## Tc00.1047053509767.170 (Short-chain dehydrogenase) in Trypanosoma cruzi [Q4DSB7]

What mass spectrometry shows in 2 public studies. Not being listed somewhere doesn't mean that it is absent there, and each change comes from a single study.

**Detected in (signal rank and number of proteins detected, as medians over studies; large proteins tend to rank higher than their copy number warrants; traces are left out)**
amastigotes — rank 64 of 4700 (1 study)
epimastigotes — rank 150 of 7500 (1 study)
trypomastigotes — rank 160 of 3400 (1 study)
cultured cells — rank 1300 of 1900 (1 study)